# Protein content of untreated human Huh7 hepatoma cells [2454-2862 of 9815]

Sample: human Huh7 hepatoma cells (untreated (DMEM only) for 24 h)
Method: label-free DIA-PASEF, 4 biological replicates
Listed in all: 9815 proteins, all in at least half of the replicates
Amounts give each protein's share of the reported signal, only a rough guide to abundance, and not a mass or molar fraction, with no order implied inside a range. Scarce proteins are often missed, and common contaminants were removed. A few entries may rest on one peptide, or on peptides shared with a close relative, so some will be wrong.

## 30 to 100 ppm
L-aminoadipate-semialdehyde dehydrogenase-phosphopantetheinyl transferase (AASDHPPT)
4-aminobutyrate aminotransferase, mitochondrial (ABAT)
Lysosomal acid phosphatase (ACP2)
Medium-chain acyl-CoA ligase ACSF2, mitochondrial (ACSF2)
Long-chain-fatty-acid--CoA ligase 1 (ACSL1)
Disintegrin and metalloproteinase domain-containing protein 10 (ADAM10)
Arf-GAP domain and FG repeat-containing protein 2 (AGFG2)
Glycogen debranching enzyme (AGL)
A-kinase anchor protein 1, mitochondrial (AKAP1)
A-kinase anchor protein 8-like (AKAP8L)
A-kinase anchor protein 9 (AKAP9)
Proline-rich AKT1 substrate 1 (AKT1S1)
Dolichyl pyrophosphate Glc1Man9GlcNAc2 alpha-1,3-glucosyltransferase (ALG8)
Anaphase-promoting complex subunit 1 (ANAPC1)
Anaphase-promoting complex subunit 2 (ANAPC2)
Ankyrin repeat domain-containing protein 17 (ANKRD17)
Anoctamin-6 (ANO6)
AP-3 complex subunit mu-1 (AP3M1)
Amyloid beta precursor like protein 2 (APLP2)
ADP-ribosylation factor 5 (ARF5)
AT-rich interactive domain-containing protein 3B (ARID3B)
E3 ubiquitin-protein ligase ARIH1 (ARIH1)
ADP-ribosylation factor-like protein 6-interacting protein 4 (ARL6IP4)
cAMP-regulated phosphoprotein 19 (ARPP19)
Activating signal cointegrator 1 complex subunit 2 (ASCC2)
Histone chaperone ASF1A (ASF1A)
Probable bifunctional dTTP/UTP pyrophosphatase/methyltransferase protein (ASMTL)
Outer mitochondrial transmembrane helix translocase (ATAD1)
ATPase family AAA domain-containing protein 3B (ATAD3B)
V-type proton ATPase 116 kDa subunit a 1 (ATP6V0A1)
V-type proton ATPase subunit F (ATP6V1F)
Beta-2-microglobulin (B2M)
Breast cancer anti-estrogen resistance protein 1 (BCAR1)
Pre-mRNA-splicing factor SPF27 (BCAS2)
Flavin reductase (NADPH) (BLVRB)
Serine hydrolase BPHL (BPHL)
Bromodomain-containing protein 9 (BRD9)
Bystin (BYSL)
UPF0488 protein C8orf33 (C8orf33)
Splicing factor C9orf78 (C9orf78)
Cell adhesion molecule 1 (CADM1)
Soluble calcium-activated nucleotidase 1 (CANT1)
Calpain-7 (CAPN7)
Calpain small subunit 1 (CAPNS1)
Caspase-3 (CASP3)
Coiled-coil domain-containing protein 25 (CCDC25)
Coiled-coil domain-containing protein 9 (CCDC9)
CD276 antigen (CD276)
T-cell antigen CD7 (CD7)
Pre-mRNA-processing factor 17 (CDC40)
Centrosomal protein of 170 kDa (CEP170)
Ceramide synthase 6 (CERS6)
Chromodomain-helicase-DNA-binding protein 1 (CHD1)
Serine/threonine-protein kinase Chk2 (CHEK2)
Chitinase domain-containing protein 1 (CHID1)
Charged multivesicular body protein 2a (CHMP2A)
Charged multivesicular body protein 5 (CHMP5)
Protein CIP2A (CIP2A)
Creatine kinase M-type (CKM)
Cyclin-dependent kinases regulatory subunit 2 (CKS2)
CLIP-associating protein 1 (CLASP1)
CCHC-type zinc finger nucleic acid binding protein (CNBP)
Protein canopy homolog 3 (CNPY3)
Centlein (CNTLN)
Conserved oligomeric Golgi complex subunit 2 (COG2)
COP9 signalosome complex subunit 7a (COPS7A)
Cytochrome c oxidase assembly protein COX20, mitochondrial (COX20)
Cyclic AMP-responsive element-binding protein 1 (CREB1)
Cullin-5 (CUL5)
NADH-cytochrome b5 reductase 2 (CYB5R2)
DDB1- and CUL4-associated factor 7 (DCAF7)
Deoxycytidine kinase (DCK)
m7GpppX diphosphatase (DCPS)
DCN1-like protein 1 (DCUN1D1)
L-xylulose reductase (DCXR)
ATP-dependent DNA helicase DDX31 (DDX31)
Probable ATP-dependent RNA helicase DDX49 (DDX49)
Density-regulated protein (DENR)
Derlin-1 (DERL1)
Pre-mRNA-splicing factor ATP-dependent RNA helicase PRP16 (DHX38)
Death-inducer obliterator 1 (DIDO1)
Disks large-associated protein 4 (DLGAP4)
DNA methyltransferase 1-associated protein 1 (DMAP1)
DnaJ homolog subfamily B member 12 (DNAJB12)
Mitochondrial import inner membrane translocase subunit TIM14 (DNAJC19)
Deoxyribonuclease-2-alpha (DNASE2)
Deoxynucleotidyltransferase terminal-interacting protein 2 (DNTTIP2)
Dedicator of cytokinesis protein 4 (DOCK4)
Dolichyldiphosphatase 1 (DOLPP1)
EH domain-binding protein 1 (EHBP1)
Translation initiation factor eIF2B subunit alpha (EIF2B1)
Translation initiation factor eIF2B subunit gamma (EIF2B3)
Translation initiation factor eIF2B subunit epsilon (EIF2B5)
Eukaryotic translation initiation factor 2 subunit 3 (EIF2S3)
Very long chain fatty acid elongase 1 (ELOVL1)
Emerin (EMD)
Nucleoside diphosphate phosphatase ENTPD5 (ENTPD5)
Epidermal growth factor receptor kinase substrate 8-like protein 3 (EPS8L3)
Erbin (ERBIN)
Extended synaptotagmin-2 (ESYT2)
Exocyst complex component 4 (EXOC4)
Exocyst complex component 8 (EXOC8)
Exosome complex component 10 (EXOSC10)
Exosome complex component RRP4 (EXOSC2)
Protein FAM136A (FAM136A)
Protein FAM3C (FAM3C)
Protein FAM50A (FAM50A)
Protein FAM98A (FAM98A)
Fanconi anemia group D2 protein (FANCD2)
FERM, ARHGEF and pleckstrin domain-containing protein 1 (FARP1)
Fasciculation and elongation protein zeta-2 (FEZ2)
Peptidyl-prolyl cis-trans isomerase FKBP9 (FKBP9)
Formin-binding protein 1-like (FNBP1L)
Fibronectin type III domain-containing protein 3B (FNDC3B)
Growth arrest-specific protein 2 (GAS2)
Grancalcin (GCA)
GRIP and coiled-coil domain-containing protein 2 (GCC2)
Gem-associated protein 4 (GEMIN4)
Golgi to ER traffic protein 4 homolog (GET4)
ADP-ribosylation factor-binding protein GGA1 (GGA1)
Glucose-induced degradation protein 8 homolog (GID8)
DNA replication complex GINS protein PSF1 (GINS1)
DNA replication complex GINS protein PSF2 (GINS2)
Nucleolar GTP-binding protein 2 (GNL2)
Guanine nucleotide-binding protein-like 3 (GNL3)
Guanine nucleotide-binding protein-like 3-like protein (GNL3L)
Golgi integral membrane protein 4 (GOLIM4)
Glycerol-3-phosphate acyltransferase 4 (GPAT4)
G patch domain-containing protein 4 (GPATCH4)
G-protein coupled receptor family C group 5 member C (GPRC5C)
Glutathione peroxidase 1 (GPX1)
GRIP1-associated protein 1 (GRIPAP1)
Beta-adrenergic receptor kinase 1 (GRK2)
Glycogen synthase kinase-3 beta (GSK3B)
GTP-binding protein 1 (GTPBP1)
GTP-binding protein 4 (GTPBP4)
Intracellular hyaluronan-binding protein 4 (HABP4)
Very-long-chain (3R)-3-hydroxyacyl-CoA dehydratase 2 (HACD2)
2-hydroxyacyl-CoA lyase 1 (HACL1)
HAUS augmin-like complex subunit 6 (HAUS6)
Histone deacetylase 2 (HDAC2)
E3 ubiquitin-protein ligase HECTD3 (HECTD3)
Beta-hexosaminidase subunit alpha (HEXA)
Hepatocyte growth factor-regulated tyrosine kinase substrate (HGS)
HIG1 domain family member 1A, mitochondrial (HIGD1A)
Hydroxymethylglutaryl-CoA lyase, mitochondrial (HMGCL)
Heterogeneous nuclear ribonucleoprotein L-like (HNRNPLL)
Huntingtin (HTT)
Isocitrate dehydrogenase [NAD] subunit gamma, mitochondrial (IDH3G)
Immunoglobulin-binding protein 1 (IGBP1)
Interleukin-1 receptor accessory protein (IL1RAP)
U3 small nucleolar ribonucleoprotein protein IMP3 (IMP3)
Inner centromere protein (INCENP)
Inverted formin-2 (INF2)
Inositol-3-phosphate synthase 1 (ISYNA1)
Protein JTB (JTB)
BTB/POZ domain-containing protein KCTD20 (KCTD20)
KH domain-containing, RNA-binding, signal transduction-associated protein 3 (KHDRBS3)
Kinesin-like protein KIF2A (KIF2A)
Beta-klotho (KLB)
KRR1 small subunit processome component homolog (KRR1)
L-2-hydroxyglutarate dehydrogenase, mitochondrial (L2HGDH)
Serine beta-lactamase-like protein LACTB, mitochondrial (LACTB)
Ragulator complex protein LAMTOR5 (LAMTOR5)
Legumain (LGMN)
Lipase maturation factor 2 (LMF2)
Endoplasmic reticulum junction formation protein lunapark (LNPK)
Acyl-CoA:lysophosphatidylglycerol acyltransferase 1 (LPGAT1)
Tyrosine-protein kinase Lyn (LYN)
Complex III assembly factor LYRM7 (LYRM7)
Protein LZIC (LZIC)
Microtubule-actin cross-linking factor 1, isoforms 1/2/3/4/5 (MACF1)
Mannosyl-oligosaccharide 1,2-alpha-mannosidase IA (MAN1A1)
Amine oxidase [flavin-containing] A (MAOA)
Microtubule-associated protein 1S (MAP1S)
Dual specificity mitogen-activated protein kinase kinase 4 (MAP2K4)
Mitogen-activated protein kinase 9 (MAPK9)
E3 ubiquitin-protein ligase MARCHF5 (MARCHF5)
Methionine adenosyltransferase 2 subunit beta (MAT2B)
Methyl-CpG-binding domain protein 1 (MBD1)
Cell surface glycoprotein MUC18 (MCAM)
Mini-chromosome maintenance complex-binding protein (MCMBP)
Mediator of RNA polymerase II transcription subunit 16 (MED16)
Mediator of RNA polymerase II transcription subunit 4 (MED4)
7SK snRNA methylphosphate capping enzyme (MEPCE)
Methionine aminopeptidase 1 (METAP1)
Microfibrillar-associated protein 1 (MFAP1)
Alpha-1,3-mannosyl-glycoprotein 2-beta-N-acetylglucosaminyltransferase (MGAT1)
E3 ubiquitin-protein ligase MIB2 (MIB2)
Mid1-interacting protein 1 (MID1IP1)
Multiple inositol polyphosphate phosphatase 1 (MINPP1)
DNA mismatch repair protein Mlh1 (MLH1)
Vacuolar fusion protein MON1 homolog A (MON1A)
ATPase MORC2 (MORC2)
U3 small nucleolar ribonucleoprotein protein MPP10 (MPHOSPH10)
Large ribosomal subunit protein uL1m (MRPL1)
Large ribosomal subunit protein bL19m (MRPL19)
Large ribosomal subunit protein uL2m (MRPL2)
Large ribosomal subunit protein uL22m (MRPL22)
Large ribosomal subunit protein mL40 (MRPL40)
Large ribosomal subunit protein mL43 (MRPL43)
Large ribosomal subunit protein mL44 (MRPL44)
Large ribosomal subunit protein mL48 (MRPL48)
Large ribosomal subunit protein mL55 (MRPL55)
Small ribosomal subunit protein uS2m (MRPS2)
Small ribosomal subunit protein mS25 (MRPS25)
Large ribosomal subunit protein mL65 (MRPS30)
Small ribosomal subunit protein mS31 (MRPS31)
Cytochrome c oxidase subunit 1 (MT-CO1)
Metastasis-associated protein MTA1 (MTA1)
N-alpha-acetyltransferase 25, NatB auxiliary subunit (NAA25)
Nuclear receptor corepressor 1 (NCOR1)
Protein NDRG2 (NDRG2)
NADH dehydrogenase [ubiquinone] 1 alpha subcomplex subunit 11 (NDUFA11)
NADH dehydrogenase [ubiquinone] 1 alpha subcomplex assembly factor 3 (NDUFAF3)
NADH dehydrogenase [ubiquinone] iron-sulfur protein 5 (NDUFS5)
Cysteine desulfurase (NFS1)
Ninjurin-1 (NINJ1)
Notchless protein homolog 1 (NLE1)
Nucleolar complex protein 2 homolog (NOC2L)
Nucleolar complex protein 3 homolog (NOC3L)
Nucleolar complex protein 4 homolog (NOC4L)
Nucleolar protein 6 (NOL6)
Nucleolar protein 14 (NOP14)
NPC intracellular cholesterol transporter 1 (NPC1)
Nuclear receptor 2C2-associated protein (NR2C2AP)
Neuropilin-1 (NRP1)
Putative NOL1/NOP2/Sun domain family member 5B (NSUN5P1)
Neurotensin/neuromedin N (NTS)
Cytosolic Fe-S cluster assembly factor NUBP2 (NUBP2)
Iron-sulfur cluster transfer protein NUBPL (NUBPL)
NudC domain-containing protein 1 (NUDCD1)
Nuclear pore complex protein Nup214 (NUP214)
Nuclear pore complex protein Nup85 (NUP85)
Nuclear pore complex protein Nup88 (NUP88)
Nuclear RNA export factor 1 (NXF1)
Protein O-GlcNAcase (OGA)
Opioid growth factor receptor (OGFR)
Protein OS-9 (OS9)
Ubiquitin thioesterase otulin (OTULIN)
Platelet-activating factor acetylhydrolase IB subunit alpha2 (PAFAH1B2)
Bifunctional 3'-phosphoadenosine 5'-phosphosulfate synthase 1 (PAPSS1)
Protocadherin-12 (PCDH12)
PDZ domain-containing protein 11 (PDZD11)
Peroxisomal ATPase PEX1 (PEX1)
Peroxisome assembly protein 12 (PEX12)
ATP-dependent 6-phosphofructokinase, muscle type (PFKM)
Membrane-associated progesterone receptor component 1 (PGRMC1)
PHD finger-like domain-containing protein 5A (PHF5A)
Phosphatidylinositol 4-kinase type 2-alpha (PI4K2A)
PIH1 domain-containing protein 1 (PIH1D1)
Phosphoinositide 3-kinase regulatory subunit 4 (PIK3R4)
Plastin-1 (PLS1)
Bifunctional polynucleotide phosphatase/kinase (PNKP)
Polyribonucleotide nucleotidyltransferase 1, mitochondrial (PNPT1)
Protein O-linked-mannose beta-1,4-N-acetylglucosaminyltransferase 2 (POMGNT2)
Amidophosphoribosyltransferase (PPAT)
Peptidyl-prolyl cis-trans isomerase F, mitochondrial (PPIF)
Peptidyl-prolyl cis-trans isomerase G (PPIG)
Protein phosphatase 1B (PPM1B)
Serine/threonine-protein phosphatase PP1-beta catalytic subunit (PPP1CB)
Serine/threonine-protein phosphatase 2A 56 kDa regulatory subunit gamma isoform (PPP2R5C)
Peptidylprolyl isomerase domain and WD repeat-containing protein 1 (PPWD1)
Prospero homeobox protein 1 (PROX1)
U4/U6 small nuclear ribonucleoprotein Prp3 (PRPF3)
Phosphoribosyl pyrophosphate synthase-associated protein 1 (PRPSAP1)
Protein PRRC1 (PRRC1)
Proteasome subunit beta type-7 (PSMB7)
Prostaglandin reductase 2 (PTGR2)
Focal adhesion kinase 1 (PTK2)
Tyrosine-protein phosphatase non-receptor type 1 (PTPN1)
Uncharacterized protein FLJ45252 (Q6ZSR9)
Queuosine 5'-phosphate N-glycosylase/hydrolase (QNG1)
Sulfhydryl oxidase 2 (QSOX2)
Queuine tRNA-ribosyltransferase catalytic subunit 1 (QTRT1)
Queuine tRNA-ribosyltransferase accessory subunit 2 (QTRT2)
Ras-related protein Rab-33B (RAB33B)
Ras-related protein Rab-35 (RAB35)
Ras-related protein Rab-3B (RAB3B)
Ras-related protein Rab-5B (RAB5B)
Ras-related protein Rab-6A (RAB6A)
Rab-like protein 3 (RABL3)
UV excision repair protein RAD23 homolog A (RAD23A)
Ras-related protein Ral-B (RALB)
RalA-binding protein 1 (RALBP1)
Ran-binding protein 9 (RANBP9)
Retinoblastoma-associated protein (RB1)
Serine hydrolase RBBP9 (RBBP9)
RNA-binding protein 12B (RBM12B)
Pre-mRNA-splicing factor RBM22 (RBM22)
Receptor expression-enhancing protein 5 (REEP5)
RAB11-binding protein RELCH (RELCH)
Reticulophagy regulator 3 (RETREG3)
Rho-related GTP-binding protein RhoG (RHOG)
Rho-related GTP-binding protein RhoU (RHOU)
Regulator of microtubule dynamics protein 1 (RMDN1)
E3 ubiquitin-protein ligase RNF126 (RNF126)
E3 ubiquitin-protein ligase RING2 (RNF2)
RNA-binding protein RO60 (RO60)
Rho-associated protein kinase 1 (ROCK1)
Large ribosomal subunit protein eL43 (RPL37A)
Small ribosomal subunit protein eS21 (RPS21)
Ras-related protein R-Ras2 (RRAS2)
Ribosomal RNA-processing protein 7 homolog A (RRP7A)
Probable ribosome biogenesis protein RLP24 (RSL24D1)
RNA 3'-terminal phosphate cyclase (RTCA)
RNA polymerase-associated protein RTF1 homolog (RTF1)
RUN and FYVE domain-containing protein 1 (RUFY1)
Protein SAAL1 (SAAL1)
SR-related and CTD-associated factor 4 (SCAF4)
Protein transport protein Sec23B (SEC23B)
Sentrin-specific protease 3 (SENP3)
Actin-histidine N-methyltransferase (SETD3)
Small glutamine-rich tetratricopeptide repeat-containing protein beta (SGTB)
SH2 domain-containing protein 4A (SH2D4A)
Paired amphipathic helix protein Sin3a (SIN3A)
S-phase kinase-associated protein 2 (SKP2)
Neutral amino acid transporter A (SLC1A4)
Mitochondrial carnitine/acylcarnitine carrier protein (SLC25A20)
Equilibrative nucleoside transporter 2 (SLC29A2)
SAFB-like transcription modulator (SLTM)
SWI/SNF-related matrix-associated actin-dependent regulator of chromatin subfamily E member 1 (SMARCE1)
Small integral membrane protein 11 (SMIM11)
Survival of motor neuron-related-splicing factor 30 (SMNDC1)
WD40 repeat-containing protein SMU1 (SMU1)
Sorting nexin-4 (SNX4)
Sorbin and SH3 domain-containing protein 1 (SORBS1)
Sperm-associated antigen 7 (SPAG7)
Spermatogenesis-associated serine-rich protein 2 (SPATS2)
Protein Spindly (SPDL1)
Spectrin beta chain, non-erythrocytic 2 (SPTBN2)
Signal recognition particle 19 kDa protein (SRP19)
SRSF protein kinase 2 (SRPK2)
Serine/arginine-rich splicing factor 10 (SRSF10)
RNA polymerase II subunit A C-terminal domain phosphatase SSU72 (SSU72)
Type 2 lactosamine alpha-2,3-sialyltransferase (ST3GAL6)
Signal transducing adapter molecule 2 (STAM2)
Signal transducer and activator of transcription 3 (STAT3)
Double-stranded RNA-binding protein Staufen homolog 2 (STAU2)
Spermatid perinuclear RNA-binding protein (STRBP)
Syntaxin-binding protein 2 (STXBP2)
Succinate--CoA ligase [ADP-forming] subunit beta, mitochondrial (SUCLA2)
Small ubiquitin-related modifier 2 (SUMO2)
Transcription elongation factor SPT4 (SUPT4H1)
Surfeit locus protein 2 (SURF2)
Small vasohibin-binding protein (SVBP)
Symplekin (SYMPK)
Synaptojanin-2-binding protein (SYNJ2BP)
Tax1-binding protein 3 (TAX1BP3)
TBC1 domain family member 4 (TBC1D4)
Tubulin-specific chaperone C (TBCC)
Transducin beta-like protein 3 (TBL3)
Tudor domain-containing protein 7 (TDRD7)
Protein TFG (TFG)
Tuftelin-interacting protein 11 (TFIP11)
Transforming growth factor-beta-induced protein ig-h3 (TGFBI)
THO complex subunit 2 (THOC2)
Cytotoxic granule associated RNA binding protein TIA1 (TIA1)
Fructose-2,6-bisphosphatase TIGAR (TIGAR)
Mitochondrial import inner membrane translocase subunit Tim22 (TIMM22)
Mitochondrial import inner membrane translocase subunit Tim8 B (TIMM8B)
Thymidine kinase, cytosolic (TK1)
Talin-2 (TLN2)
Translation machinery-associated protein 16 (TMA16)
Transmembrane emp24 domain-containing protein 7 (TMED7)
Putative divalent cation/proton antiporter TMEM165 (TMEM165)
Transmembrane protein 245 (TMEM245)
Transmembrane protein 263 (TMEM263)
Transmembrane protein 33 (TMEM33)
Transportin-2 (TNPO2)
Torsin-1A (TOR1A)
Tropomyosin alpha-1 chain (TPM1)
Cdc42-interacting protein 4 (TRIP10)
Pachytene checkpoint protein 2 homolog (TRIP13)
tRNA (guanine(37)-N(1))-methyltransferase (TRMT5)
CCA tRNA nucleotidyltransferase 1, mitochondrial (TRNT1)
Translin-associated protein X (TSNAX)
Titin (TTN)
Twinfilin-2 (TWF2)
U2 snRNP-associated SURP motif-containing protein (U2SURP)
Ubiquitin-conjugating enzyme E2 D1 (UBE2D1/UBE2D4)
Ubiquitin-conjugating enzyme E2 H (UBE2H)
Ubiquitin-conjugating enzyme E2 J1 (UBE2J1)
(E3-independent) E2 ubiquitin-conjugating enzyme (UBE2O)
Ubiquitin-protein ligase E3C (UBE3C)
Ubiquitin-like protein 4A (UBL4A)
E3 ubiquitin-protein ligase UBR5 (UBR5)
Uridine-cytidine kinase 2 (UCK2)
Ubiquitin carboxyl-terminal hydrolase 25 (USP25)
U3 small nucleolar RNA-associated protein 15 homolog (UTP15)
Small subunit processome component 20 homolog (UTP20)
Vesicle-associated membrane protein 8 (VAMP8)
Deubiquitinating protein VCPIP1 (VCPIP1)
Vacuolar protein sorting-associated protein 4A (VPS4A)
Vacuolar protein sorting-associated protein 4B (VPS4B)
Serine/threonine-protein kinase VRK1 (VRK1)
WD repeat and FYVE domain-containing protein 1 (WDFY1)
WD repeat-containing protein 26 (WDR26)
WD repeat-containing protein 3 (WDR3)
pre-mRNA 3' end processing protein WDR33 (WDR33)
Pre-mRNA-splicing regulator WTAP (WTAP)
Xaa-Pro aminopeptidase 3 (XPNPEP3)
Exportin-5 (XPO5)
YEATS domain-containing protein 2 (YEATS2)
Synaptobrevin homolog YKT6 (YKT6)
Zinc finger and BTB domain-containing protein 10 (ZBTB10)
Zinc finger CCCH-type antiviral protein 1-like (ZC3HAV1L)
Zinc finger FYVE domain-containing protein 26 (ZFYVE26)
E3 ubiquitin-protein ligase ZNF598 (ZNF598)